Peptidase T (pepT), Bacillus subtilis

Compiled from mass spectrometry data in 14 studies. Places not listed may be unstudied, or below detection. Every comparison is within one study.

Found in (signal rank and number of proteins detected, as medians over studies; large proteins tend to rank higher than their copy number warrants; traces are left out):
- spores | no. 200 of 1500 (2 studies, 180 to 220)
- pellicle biofilm | no. 300 of 2500 (1 study)
- spores and germinating cells | no. 260 of 1500 (1 study)
- cultured cells | no. 410 of 1600 (9 studies, middle half 160 to 500)

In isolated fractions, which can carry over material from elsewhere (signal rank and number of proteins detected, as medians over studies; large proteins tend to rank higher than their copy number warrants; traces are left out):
- cultured cells, cytosol | no. 240 of 1100 (1 study)
- cultured cells, soluble fraction | no. 390 of 1700 (1 study)

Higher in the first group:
- Bacillus subtilis PY79 wild-type cells | 3% ethanol (60 min) vs untreated | 5.2x (n=3)
- Bacillus subtilis PY79 cells with clean deletion of rsbRA-rsbS and all other stressosome components | 3% ethanol (60 min) vs untreated, in stressosome deletion strain | 4.9x (n=3)
- Bacillus subtilis PY79 cells with stop codons in rsbRA and rsbS and deletion of other stressosome components | 3% ethanol (60 min) vs untreated, in rsbRA/rsbS stop-codon strain | 4.1x (n=3)
- Bacillus subtilis 168 cells grown in LB | transition phase vs late exponential phase, wild type | 1.6x (n=4)
- pellicle biofilm of Bacillus subtilis NCIB 3610 | 20 h vs 8 h of biofilm growth | 2.4x (n=3)
- pellicle biofilm of Bacillus subtilis NCIB 3610 | 32 h vs 8 h of biofilm growth | 2.5x (n=3)

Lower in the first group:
- Bacillus subtilis 168 cells grown in LB | ymcA deletion vs wild type, late exponential phase | 1.6x (n=4)
- Bacillus subtilis 168 cells grown in LB | ymcA deletion vs (p)ppGpp0 parent, late exponential phase | 2.2x (n=4)